# HABP2, Hyaluronan binding protein 2 in Canis lupus

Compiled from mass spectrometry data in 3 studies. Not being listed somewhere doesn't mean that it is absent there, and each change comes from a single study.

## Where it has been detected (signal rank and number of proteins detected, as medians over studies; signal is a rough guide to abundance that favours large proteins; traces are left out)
blood plasma	rank 94 of 220 (1 study)
cerebrospinal fluid	rank 220 of 1000 (1 study)

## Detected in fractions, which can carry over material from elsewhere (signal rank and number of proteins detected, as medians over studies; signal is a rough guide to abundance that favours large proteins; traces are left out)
blood serum, depleted of abundant proteins	rank 61 of 370 (1 study)
cerebrospinal fluid, depleted of abundant proteins	rank 170 of 1100 (1 study)
cerebrospinal fluid, SEC fraction 5	rank 260 of 1200 (1 study)

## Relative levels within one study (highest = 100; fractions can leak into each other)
fractions of cerebrospinal fluid: depleted of abundant proteins 100, whole 60, SEC fraction 5 41, extracellular vesicles 12, down to SEC fraction 4 6

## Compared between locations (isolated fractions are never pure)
SEC fraction 3 (EV-enriched) vs intact CSF — pooled cerebrospinal fluid from dogs — 3.6-fold lower (n=3)